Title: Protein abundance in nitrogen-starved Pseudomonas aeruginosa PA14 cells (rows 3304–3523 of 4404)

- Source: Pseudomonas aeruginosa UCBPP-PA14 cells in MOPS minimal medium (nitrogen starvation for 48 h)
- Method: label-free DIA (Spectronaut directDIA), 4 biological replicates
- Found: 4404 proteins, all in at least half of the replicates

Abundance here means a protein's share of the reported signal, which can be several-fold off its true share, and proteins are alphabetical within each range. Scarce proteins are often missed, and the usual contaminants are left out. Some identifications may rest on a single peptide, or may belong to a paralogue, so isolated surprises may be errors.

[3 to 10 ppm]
acoB (Acetoin catabolism protein AcoB); ampC (Beta-lactamase); antC (Anthranilate dioxygenase reductase); aph (Aminoglycoside 3'-phosphotransferase); aroP1 (Aromatic amino acid transport protein AroP1); atsR (Putative binding protein component of ABC transporter); bpt (Aspartate/glutamate leucyltransferase); catA (Catechol 1,2-dioxygenase); cbiD (Cobalt-precorrin-5B C(1)-methyltransferase); ccmB (Heme exporter protein B); cntO (Metal-pseudopaline receptor CntO); cobP (Bifunctional adenosylcobalamin biosynthesis protein); cyaB (CyaB); cysZ (Sulfate transporter CysZ); dinB (DNA polymerase IV); exsD (Uncharacterized protein); fkbP-1 (Peptidyl-prolyl cis-trans isomerase); flgA (Flagella basal body P-ring formation protein FlgA); flgF (Flagellar basal-body rod protein FlgF); ftsB (Cell division protein FtsB); gatC (Aspartyl/glutamyl-tRNA(Asn/Gln) amidotransferase subunit C); gltR (Two-component response regulator GltR); glxR (Putative oxidoreductase); gntK (Gluconokinase); gnyR (Regulatory gene of gnyRDBHAL cluster, GnyR); gpFII (Putative phage tail tube protein); gpo (Glutathione peroxidase); hcnB (Hydrogen cyanide synthase HcnB).
hcnC (Hydrogen cyanide synthase HcnC); hemN (Coproporphyrinogen-III oxidase); hitB (Putative iron ABC transporter, permease protein); hpaG1 (Putative 4-hydroxyphenylacetate degradation bifunctional isomerase); lldP (L-lactate permease); marC (UPF0056 inner membrane protein); mdcD (Malonate decarboxylase beta subunit); mexD (Efflux pump membrane transporter); mmsR (Transcriptional regulator MmsR); mraY (Phospho-N-acetylmuramoyl-pentapeptide-transferase); mtlZ (Fructokinase); narG (Nitrate reductase (quinone)); nirS (Nitrite reductase); nqrD (Na(+)-translocating NADH-quinone reductase subunit D); opdN (Putative porin); PA14_00400 (Putative transcriptional regulator, LysR family); PA14_00510 (Putative hemagglutinin); PA14_00680 (Putative transcriptional regulator, LysR family); PA14_00890 (Putative serine/threonine phosphoprotein phosphatase); PA14_01430 (Putative short chain dehydrogenase); PA14_02140 (ATP-binding protein); PA14_03130 (UbiD-like decarboxylase); PA14_03190 (DUF2875 domain-containing protein); PA14_03720 (Putative sensory box/GGDEF domain/EAL domain protein); PA14_05040 (Heme chaperone HemW); PA14_05110 (Dynamin_N domain-containing protein); PA14_05290 (UPF0301 protein PA14_05290); PA14_05400 (Probable methylesterase).
PA14_06240 (Putative transcriptional regulator, LysR family); PA14_06250 (Putative acetyltransferase, GNAT family); PA14_06260 (Putative transcriptional regulator, LysR family); PA14_06580 (Pyrroloquinoline quinone biosynthesis protein PqqE); PA14_07200 (Uncharacterized protein); PA14_07240 (Lipoprotein); PA14_07340 (Putative transcriptional regulator); PA14_07430 (Peptidase M60 domain-containing protein); PA14_11280 (Putative lipoprotein); PA14_11700 (Zinc-dependent peptidase); PA14_12700 (DUF7847 domain-containing protein); PA14_12920 (Probable ABC-type taurine transporter, periplasmic component); PA14_13060 (Probable AraC-type transcriptional regulator); PA14_14250 (SRPBCC family protein); PA14_14975 (DUF937 domain-containing protein); PA14_15570 (HTH_17 domain-containing protein); PA14_15840 (YkuD domain-containing protein); PA14_16160 (DUF1449 family protein); PA14_18050 (Secreted protein); PA14_19010 (Type six secretion immunity 3 domain-containing protein); PA14_19670 (Putative transcriptional regulator, LysR family); PA14_19960 (DUF2790 domain-containing protein); PA14_20260 (TsaA-like domain-containing protein); PA14_20530 (Uncharacterized protein); PA14_20820 (Putative two-component response regulator); PA14_21520 (Putative hydrolase); PA14_22380 (Putative nuclease); PA14_23430 (Putative heparinase).
PA14_24140 (Putative transcriptional regulator, AraC family); PA14_24410 (DUF4381 domain-containing protein); PA14_24920 (Putative transcriptional regulator); PA14_26620 (Translation initiation factor 2); PA14_26780 (DUF2897 family protein); PA14_26980 (Oxidoreductase molybdopterin-binding domain-containing protein); PA14_27350 (PABS domain-containing protein); PA14_27675 (Uncharacterized protein); PA14_28030 (Uncharacterized protein); PA14_28040 (Transmembrane protein); PA14_28520 (Uncharacterized protein); PA14_28530 (Putative membrane protein); PA14_28610 (Uncharacterized protein); PA14_28770 (Shedu protein SduA C-terminal domain-containing protein); PA14_29330 (Uncharacterized protein); PA14_30440 (Putative enzyme); PA14_30580 (Putative transcriptional regulator, LuxR family); PA14_31160 (HTH cro/C1-type domain-containing protein); PA14_31350 (NAD(P)/FAD-dependent oxidoreductase); PA14_31630 (Putative transcriptional regulator, LysR family); PA14_31780 (Putative transcriptional regulator, LysR family); PA14_32630 (Probable cytochrome P450); PA14_32905 (DUF3327 domain-containing protein); PA14_33070 (PHB domain-containing protein); PA14_33830 (Transcriptional repressor); PA14_34690 (Putative transcriptional regulator, LysR family); PA14_35150 (Putative Zn-dependent alcohol dehydrogenase); PA14_35760 (N-acetyltransferase domain-containing protein).
PA14_35790 (Putative homospermidine synthase); PA14_36560 (DUF3509 domain-containing protein); PA14_37150 (SnoaL-like domain-containing protein); PA14_37820 (DUF2235 domain-containing protein); PA14_38050 (Uncharacterized protein); PA14_38260 (YjiS-like domain-containing protein); PA14_39530 (Putative hydroxylase molybdopterin-containing subunit); PA14_40220 (Putative hydrolase); PA14_40240 (Putative ATP-binding/permease fusion ABC transporter); PA14_40470 (Trk system potassium uptake protein); PA14_40700 (tRNA_edit domain-containing protein); PA14_40800 (DUF4442 domain-containing protein); PA14_41420 (PHB domain-containing protein); PA14_41450 (DUF1289 domain-containing protein); PA14_42780 (Uncharacterized protein); PA14_43430 (Putative transcriptional regulator, IclR family); PA14_43480 (Putative transcriptional regulator, GntR family); PA14_43510 (Putative permease); PA14_43810 (Putative cytochrome c); PA14_44180 (Putative transcriptional regulator, lysR family); PA14_44460 (Putative membrane protein); PA14_44590 (Putative acyl-CoA dehydrogenase); PA14_44760 (Putative xanthine dehydrogenase accessory factor X); PA14_44880 (Putative membrane protein); PA14_45120 (DUF1937 domain-containing protein); PA14_45210 (Putative D-aminopeptidase); PA14_45510 (Putative CheW domain protein); PA14_45830 (Putative flagellar hook-length control protein FliK).
PA14_45920 (Putative periplasmic protein); PA14_46650 (Putative transmembrane sensor); PA14_46810 (Putative sigma-70 factor, ECF subfamily); PA14_47910 (Putative transcriptional regulator); PA14_48460 (Probable polyamine binding/transport protein); PA14_48500 (Putative transcriptional regulator); PA14_50240 (Flagellar protein FliT); PA14_50600 (Probable transcriptional regulator); PA14_50640 (Uncharacterized protein); PA14_50750 (30S ribosomal protein S3); PA14_50810 (Probable outer membrane protein); PA14_51510 (4HBT domain-containing protein); PA14_52380 (Cytochrome b561); PA14_53150 (Probable ATP-binding/permease fusion ABC transporter); PA14_53210 (DUF2804 domain-containing protein); PA14_54130 (Probable transcriptional regulator); PA14_55290 (YbjN domain-containing protein); PA14_55730 (Putative transcriptional regulator, AraC family); PA14_55820 (Putative membrane protein); PA14_55930 (Putative pilus assembly protein); PA14_56180 (PilZ domain-containing protein); PA14_56250 (Putative enoyl-CoA hydratase/isomerase); PA14_56410 (Putative phospholipase); PA14_56680 (Ferrous iron transport protein B); PA14_58290 (DUF2135 domain-containing protein); PA14_58530 (Putative allophanate hydrolase subunit 1); PA14_58580 (PKHD-type hydroxylase PA14_58580); PA14_58620 (VOC domain-containing protein).
PA14_58890 (Putative hemolysin activation/secretion protein); PA14_59140 (DUF3158 family protein); PA14_60070 (AAA_15 domain-containing protein); PA14_60520 (Cation transporter); PA14_61140 (Putative oxidoreductase, small subunit); PA14_61380 (Uncharacterized protein); PA14_62430 (SecDF P1 head subdomain domain-containing protein); PA14_62640 (MPAB_Lcp_cat domain-containing protein); PA14_63350 (Putative acetyltransferase, GNAT family); PA14_63410 (Methyltransf_11 domain-containing protein); PA14_63970 (Putative membrane protein); PA14_64010 (Putative isopentenyldiphosphate isomerase); PA14_64400 (Uncharacterized protein); PA14_64710 (Putative extracellular heme-binding protein); PA14_65630 (Putative aspartyl protease); PA14_65870 (Putative membrane protein); PA14_66350 (Putative acyl-CoA dehydrogenase); PA14_66520 (Putative short chain dehydrogenase); PA14_67140 (Putative translation initiation inhibitor); PA14_67170 (Putative LysR-family transcriptional regulator); PA14_67530 (Putative membrane protein); PA14_68440 (Putative oxidoreductase, molybdopterin-binding); PA14_68490 (Putative thioesterase); PA14_68890 (Putative iron ABC transporter, permease protein); PA14_71080 (Uncharacterized protein); PA14_71260 (Putative oxidoreductase, FMN-binding); PA14_71680 (Putative transcriptional regulator, GntR family); PA14_71750 (Putative transcriptional regulator, LysR family).
PA14_72140 (Putative permease); pcaJ (3-oxoadipate CoA-transferase); pchG (Pyochelin biosynthetic protein PchG); pfeS (Histidine kinase); phnX (Phosphonoacetaldehyde hydrolase); phuU (Putative permease of ABC transporter); phzM (Probable phenazine-specific methyltransferase); popN (Type III secretion outer membrane protein PopN); pscD (Type III export protein PscD); recF (DNA replication and repair protein RecF); recN (DNA repair protein RecN); recX (Regulatory protein RecX); rodA (Peptidoglycan glycosyltransferase MrdB); scoB (3-oxoadipate CoA-transferase); sotB (Probable sugar efflux transporter); tex (Putative transcriptional accessory protein); tnpS (Cointegrate resolution protein S); ubiA (4-hydroxybenzoate octaprenyltransferase); vanA (Vanillate O-demethylase oxygenase subunit); vapI (Putative virulence-associated protein); wbpX (Glycosyltransferase WbpX); xerC (Tyrosine recombinase XerC); ybhO (Cardiolipin synthase B); yhjE (Putative major facilitator family transporter).